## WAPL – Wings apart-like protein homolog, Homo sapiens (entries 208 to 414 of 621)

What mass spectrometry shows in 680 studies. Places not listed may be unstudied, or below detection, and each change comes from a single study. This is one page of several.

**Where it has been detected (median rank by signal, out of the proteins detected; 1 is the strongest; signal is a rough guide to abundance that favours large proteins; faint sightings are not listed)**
- ES-2 cells [rank 2300 of 4800 (1 study)]
- VCaP cells [rank 2700 of 7100 (1 study)]
- HEK293 Flp-In cells [rank 3000 of 8400 (1 study)]
- synovial membrane [rank 2700 of 7000 (1 study)]
- activated CD4+ T cells [rank 1900 of 3400 (1 study)]
- MCF-7 cells [rank 2700 of 6700 (16 studies, middle half 1700 to 3300)]
- pancreatic tumor [rank 3000 of 8200 (2 studies, 2800 to 3200)]
- ALL-SIL cells [rank 1900 of 3300 (1 study)]
- OE33 cells [rank 2200 of 4600 (2 studies, 2100 to 2400)]
- QBI-293 cells [rank 2800 of 7000 (1 study)]
- monocytes [rank 1900 of 3400 (2 studies, 1800 to 2100)]
- OVSAHO cells [rank 2300 of 5000 (1 study)]
- SW1710 cells [rank 1700 of 2500 (1 study)]
- IGROV1 cells [rank 2400 of 5200 (1 study)]
- MOLM-13 cells [rank 2900 of 7600 (2 studies, 1700 to 4100)]
- lung [rank 3300 of 9800 (2 studies, 3200 to 3500)]
- T-REx-293 cells [rank 2800 of 7100 (2 studies, 2200 to 3400)]
- cancer-associated fibroblasts [rank 2700 of 6700 (2 studies, 2000 to 3500)]
- RERF-LC-KJ cells [rank 1900 of 3300 (1 study)]
- melanoma cells [rank 2900 of 7400 (1 study)]
- TT cells [rank 3100 of 8100 (1 study)]
- imBMEP-A cells [rank 2000 of 3500 (1 study)]
- lymphoma cell lines [rank 3300 of 9100 (1 study)]
- LX-2 cells [rank 3000 of 7300 (2 studies, 2900 to 3100)]
- glioma stem cells [rank 2900 of 7000 (3 studies, 2400 to 3900)]
- BeWo b30 cells [rank 2000 of 3400 (1 study)]
- 22Rv1 cells [rank 2600 of 5600 (6 studies, 1800 to 4300)]
- induced regulatory T cells [rank 2100 of 3500 (1 study)]
- mobilized peripheral blood CD34+ cells [rank 3200 of 8300 (1 study)]
- NCI-H292 cells [rank 2700 of 6000 (1 study)]
- pancreatic neuroendocrine neoplasm [rank 2900 of 7000 (1 study)]
- HMy2.C1R cells [rank 3100 of 7700 (1 study)]
- CD4+ T cells [rank 3100 of 7700 (2 studies, 2600 to 3600)]
- Capan-2 cells [rank 2500 of 4900 (1 study)]
- HPAF-II cells [rank 2500 of 4900 (1 study)]
- NCI-H2030 cells [rank 2700 of 5600 (2 studies, 2000 to 3300)]
- iPSC-derived macrophages [rank 3400 of 9100 (1 study)]
- KM12SM cells [rank 2900 of 6700 (1 study)]
- DKFZ-BT40 cells [rank 2700 of 5600 (1 study)]
- fibroblasts (Homo sapiens with human cytomegalovirus) [rank 2900 of 6600 (1 study)]
- MD55A3 cells [rank 3100 of 7700 (1 study)]
- CD4+CCR6+ T cells [rank 2500 of 5000 (1 study)]
- DLD-1 cells [rank 2400 of 4600 (7 studies, 1200 to 4000)]
- MEG-01 cells [rank 3100 of 7300 (2 studies, 1500 to 4600)]
- SK-N-SH cells (Homo sapiens with Severe acute respiratory syndrome coronavirus 2) [rank 2500 of 4600 (1 study)]
- T47D cells [rank 2700 of 5700 (4 studies, 1500 to 3200)]
- MKL-1 cells (Homo sapiens with Merkel cell polyomavirus) [rank 2300 of 3900 (1 study)]
- A549 cells [rank 3100 of 7400 (12 studies, middle half 2800 to 4400)]
- NIH:OVCAR-3 cells [rank 2600 of 4900 (1 study)]
- 451Lu cells [rank 2300 of 4000 (1 study)]
- EBC-1 cells [rank 3100 of 7100 (1 study)]
- head and neck squamous cell carcinoma tumor [rank 3500 of 9200 (1 study)]
- CD34+ bone marrow cells [rank 2400 of 4100 (1 study)]
- Huh7 cells (Homo sapiens with SARS coronavirus) [rank 3000 of 6500 (1 study)]
- MV4-11 cells [rank 2900 of 6300 (6 studies, 1500 to 3700)]
- BxPC-3 cells [rank 2100 of 3400 (2 studies)]
- leukemic stem/progenitor cells [rank 3300 of 7800 (1 study)]
- BT-549 cells [rank 3100 of 7000 (3 studies, 1800 to 3200)]
- patient-derived tumoroids [rank 3000 of 6600 (1 study)]
- CD4+ CAR-T cells [rank 2600 of 5100 (1 study)]
- double-positive cells [rank 2800 of 5800 (1 study)]
- BT-20 cells [rank 3300 of 8100 (1 study)]
- bone marrow plasma cells [rank 2900 of 5900 (1 study)]
- U251 cells [rank 3000 of 6600 (2 studies, 2800 to 3300)]
- pleura [rank 2800 of 5500 (1 study)]
- BJ-5ta cells [rank 3000 of 6400 (1 study)]
- Merkel cell carcinoma xenograft tumor (Homo sapiens with Mus musculus) [rank 3900 of 11000 (1 study)]
- PANC-1 cells [rank 3200 of 7200 (4 studies, 1200 to 3700)]
- PeTa cells [rank 2300 of 3700 (1 study)]
- CD8+ CAR-T cells [rank 3000 of 6400 (1 study)]
- dental pulp stem cells [rank 2500 of 4400 (1 study)]
- acute myeloid leukemia cells [rank 2500 of 4300 (1 study)]
- Huh7 cells [rank 3300 of 7500 (8 studies, middle half 2400 to 4200)]
- SK-BR-3 cells [rank 2800 of 5700 (2 studies, 2300 to 3400)]
- KMS-34 cells [rank 2600 of 4700 (1 study)]
- colon organoids [rank 2800 of 5400 (2 studies, 2000 to 3600)]
- blood neutrophils [rank 2300 of 3800 (4 studies, 1700 to 3100)]
- pluripotent stem cells [rank 2900 of 5600 (1 study)]
- telencephalic organoids [rank 2900 of 5900 (1 study)]
- tumor pericytes [rank 2800 of 5600 (1 study)]
- pancreatic cancer cells [rank 3200 of 7000 (2 studies, 2800 to 3600)]
- SCaBER cells [rank 2800 of 5400 (1 study)]
- LOUCY cells [rank 2300 of 3600 (1 study)]
- Caco-2 cells (Homo sapiens with Severe acute respiratory syndrome coronavirus 2) [rank 2700 of 5100 (4 studies, 1600 to 3100)]
- neurons [rank 2900 of 5800 (1 study)]
- SK-OV-3 cells [rank 2500 of 4400 (2 studies, 2300 to 2800)]
- AML cells [rank 3000 of 6000 (3 studies, 2700 to 4100)]
- CaOV3 cells [rank 2800 of 5000 (1 study)]
- synovial fibroblasts [rank 3000 of 6000 (1 study)]
- Ewing sarcoma xenograft tumors (Homo sapiens with Mus musculus) [rank 2900 of 5600 (1 study)]
- HPB-ALL cells [rank 2200 of 3200 (1 study)]
- HPNE cells [rank 2700 of 4900 (1 study)]
- BE(2)-C cells [rank 3400 of 7400 (1 study)]
- MOLT-16 cells [rank 2300 of 3400 (1 study)]
- keratinocytes [rank 2500 of 4200 (1 study)]
- AC16 cells (Homo sapiens with Severe acute respiratory syndrome coronavirus 2) [rank 2600 of 4400 (1 study)]
- A549 cells (Homo sapiens with Influenza A virus) [rank 3700 of 8800 (2 studies, 2500 to 4800)]
- LM3 cells [rank 2800 of 5300 (1 study)]
- trophoblast stem cells [rank 2800 of 5200 (2 studies, 2300 to 3300)]
- SK-N-BE(2) cells [rank 3200 of 6600 (2 studies, 2500 to 3900)]
- iPSC-derived endothelial cells [rank 3200 of 6700 (1 study)]
- iPSC-derived astrocytes (Homo sapiens with JC polyomavirus) [rank 3400 of 7600 (1 study)]
- HEK293A cells [rank 2600 of 4400 (1 study)]
- kidney organoids [rank 2300 of 3500 (1 study)]
- Caco-2 cells [rank 2900 of 5200 (5 studies, 1800 to 3400)]
- A431/CCKBR cells [rank 2400 of 3500 (1 study)]
- PEER cells [rank 2300 of 3400 (1 study)]
- AGS cells [rank 2900 of 5300 (3 studies, 2800 to 4200)]
- medulloblastoma [rank 3500 of 7700 (2 studies, 2600 to 4400)]
- A375 cells [rank 3100 of 6100 (11 studies, middle half 2300 to 3300)]
- T cells [rank 2900 of 5100 (3 studies, 2500 to 3500)]
- OV81.2 cells [rank 3400 of 7200 (1 study)]
- cerebral organoids [rank 3500 of 7500 (3 studies, 3200 to 3800)]
- SW480 cells [rank 3400 of 6900 (7 studies, 2300 to 4100)]
- HepG2 cells [rank 3400 of 7000 (16 studies, middle half 2300 to 3900)]
- OVCAR-3 cells [rank 3800 of 8700 (2 studies, 3400 to 4100)]
- H4 neuroglioma cells [rank 2400 of 3500 (1 study)]
- intermediate monocytes [rank 2600 of 4100 (1 study)]
- MFM223 and MDA-MB-231 cells [rank 3400 of 6900 (1 study)]
- U-87 MG cells [rank 3600 of 7900 (2 studies, 2900 to 4300)]
- blastocyst [rank 3100 of 5800 (1 study)]
- skin fibroblasts [rank 2600 of 4100 (3 studies, 2100 to 4800)]
- tonsil [rank 2900 of 5000 (1 study)]
- enteroids [rank 3300 of 6300 (1 study)]
- breast [rank 3200 of 5900 (1 study)]
- A549-ACE2 cells [rank 3100 of 5700 (2 studies, 2100 to 4100)]
- SiHa cells (Homo sapiens with Human papillomavirus type 16) [rank 2600 of 3900 (1 study)]
- A549-ACE2 cells (Homo sapiens with Severe acute respiratory syndrome coronavirus 2) [rank 3100 of 5700 (2 studies, 2100 to 4200)]
- liver sinusoidal endothelial cells [rank 3400 of 6800 (1 study)]
- DAOY cells [rank 3200 of 5900 (2 studies, 2900 to 3600)]
- A549 cells (Homo sapiens with Human adenovirus C serotype 5) [rank 3100 of 5600 (1 study)]
- PC-3 cells [rank 3600 of 7500 (5 studies, 3400 to 4400)]
- GAMG cells [rank 3500 of 7000 (2 studies, 2800 to 4200)]
- induced neurons [rank 3700 of 7600 (3 studies, 1200 to 4200)]
- EGI-1 cells [rank 3200 of 5800 (1 study)]
- CCRF-CEM cells [rank 2500 of 3600 (1 study)]
- H460 cells [rank 3400 of 6500 (1 study)]
- iPSC-derived neurons [rank 3600 of 7400 (4 studies, 2200 to 5400)]
- THP-1 macrophages [rank 3100 of 5200 (4 studies, 650 to 3800)]
- pericytes (Homo sapiens with Severe acute respiratory syndrome coronavirus 2) [rank 3400 of 6500 (1 study)]
- HT-29 cells [rank 3700 of 7500 (5 studies, 890 to 3900)]
- LP-1 cells [rank 3900 of 8100 (1 study)]
- HEK293T cells (Homo sapiens with Severe acute respiratory syndrome coronavirus 2) [rank 3100 of 5200 (1 study)]
- OPM-2 cells [rank 3900 of 8100 (1 study)]
- pericytes [rank 3500 of 6500 (1 study)]
- KM12C cells [rank 3500 of 6800 (1 study)]
- BT-474 cells [rank 3300 of 5800 (4 studies, 2000 to 4400)]
- neural stem cells [rank 4000 of 8400 (2 studies, 3800 to 4100)]
- MCF10A cells [rank 3700 of 7200 (5 studies, 2000 to 4900)]
- pericytes (Homo sapiens with Human immunodeficiency virus 1 with Severe acute respiratory syndrome coronavirus 2) [rank 3500 of 6500 (1 study)]
- DU145 cells [rank 3400 of 6200 (2 studies, 2600 to 4200)]
- MNT-1 cells [rank 3300 of 5800 (2 studies, 2400 to 4200)]
- NT2-D1 cells [rank 3000 of 4800 (1 study)]
- colon mucosa [rank 3100 of 4900 (1 study)]
- mammary epithelial and breast cancer cell lines [rank 2900 of 4300 (1 study)]
- Huh1 cells [rank 3400 of 5900 (2 studies, 2600 to 4200)]
- SK-MEL-2 cells [rank 3600 of 6600 (1 study)]
- Burkitt lymphoma tumor [rank 3100 of 4900 (1 study)]
- VL-17A cells [rank 3500 of 6100 (1 study)]
- A1847 cells [rank 3000 of 4400 (1 study)]
- AC16 cells [rank 3600 of 6500 (2 studies, 3500 to 3700)]
- prostate cancer cells [rank 4100 of 8400 (2 studies, 3700 to 4600)]
- luminal progenitor cells [rank 3500 of 5800 (1 study)]
- JHOC-5 cells [rank 3800 of 6900 (2 studies, 3200 to 4300)]
- SaOS-2 cells [rank 3800 of 7000 (1 study)]
- ovarian tumor [rank 4100 of 8100 (2 studies, 3600 to 4600)]
- PNT1A cells [rank 3300 of 5300 (1 study)]
- cholangiocytes [rank 4000 of 7500 (1 study)]
- dermal microvascular endothelial cells [rank 3800 of 6700 (2 studies, 3200 to 4400)]
- HepAD38 cells [rank 3100 of 4400 (1 study)]
- iPSC-derived midbrain progenitor cells [rank 3800 of 6700 (1 study)]
- WM239A cells [rank 4000 of 7200 (1 study)]
- N/TERT keratinocytes [rank 3200 of 4700 (1 study)]
- RCC4 cells [rank 3700 of 6300 (1 study)]
- pelvis [rank 3500 of 5400 (1 study)]
- Calu-3 cells [rank 4100 of 7400 (2 studies, 2900 to 5200)]
- brain organoids (Homo sapiens with Oropouche virus) [rank 3400 of 5200 (1 study)]
- neutrophils [rank 3400 of 5000 (1 study)]
- vertebra [rank 3600 of 5700 (1 study)]
- AMO-1 cells [rank 3500 of 5300 (1 study)]
- dermal fibroblasts [rank 3900 of 6400 (3 studies, 3800 to 4000)]
- breast tumor [rank 3600 of 5700 (2 studies, 3100 to 4200)]
- differentiated neural progenitor cells [rank 3700 of 5900 (1 study)]
- LS174T cells [rank 3800 of 6000 (1 study)]
- medulloblastoma tumor [rank 4400 of 8300 (1 study)]
- H441 cells [rank 4300 of 7700 (2 studies, 4000 to 4600)]
- hepatocytes [rank 3500 of 5100 (1 study)]
- KURAMOCHI cells [rank 3500 of 5100 (1 study)]
- A549-hACE2 cells (Homo sapiens with Severe acute respiratory syndrome coronavirus 2) [rank 4000 of 6700 (1 study)]
- A549-hACE2 cells [rank 4000 of 6700 (1 study)]
- midbrain organoids [rank 3900 of 6300 (1 study)]
- HUVEC-CS cells [rank 3800 of 5900 (1 study)]
- skull [rank 3500 of 5100 (1 study)]
- intestinal epithelial cell monolayers [rank 3700 of 5500 (1 study)]
- skin tumor [rank 4000 of 6500 (1 study)]
- iPSC-derived astrocytes [rank 4000 of 6100 (2 studies, 3400 to 4600)]
- monocyte-derived macrophages [rank 4000 of 6200 (2 studies, 3500 to 4500)]
- 2-cell embryo [rank 4000 of 6100 (1 study)]
- LNCaP cells [rank 4100 of 6300 (3 studies, 4000 to 4200)]
- astrocytes (Homo sapiens with Human immunodeficiency virus 1 with Severe acute respiratory syndrome coronavirus 2) [rank 3900 of 5600 (1 study)]
- retinal pigment epithelium [rank 4400 of 7100 (1 study)]
- transplanted colon organoids [rank 4300 of 6700 (1 study)]
- HUVEC [rank 4500 of 7500 (4 studies, 3500 to 5300)]
- esophagus [rank 4000 of 5900 (2 studies, 3900 to 4200)]
- umbilical vein endothelial cells [rank 4300 of 6700 (1 study)]
- LNCaP AI cells [rank 4400 of 6700 (1 study)]
- kidney tubulointerstitium [rank 4500 of 6800 (1 study)]